== Schizosaccharomyces pombe SPAC5H10.05c – Uncharacterized protein C5H10.05c [Q09677] ==

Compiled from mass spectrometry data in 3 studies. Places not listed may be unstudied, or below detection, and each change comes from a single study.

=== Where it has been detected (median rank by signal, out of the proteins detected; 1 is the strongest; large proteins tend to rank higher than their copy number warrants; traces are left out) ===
- cultured cells — no. 1100 of 2300 (1 study)

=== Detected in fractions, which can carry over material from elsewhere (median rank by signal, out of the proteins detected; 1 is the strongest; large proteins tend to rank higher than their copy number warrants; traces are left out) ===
- cultured cells, culture medium — no. 700 of 2800 (1 study)

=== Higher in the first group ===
- Schizosaccharomyces pombe whole-cell lysates | phosphate-free medium for 4 h vs before starvation | 1.3-fold
- Schizosaccharomyces pombe whole-cell lysates | phosphate-free medium for 8 h vs before starvation | 1.3-fold
- Schizosaccharomyces pombe whole-cell lysates | phosphate-free medium for 12 h vs before starvation | 1.3-fold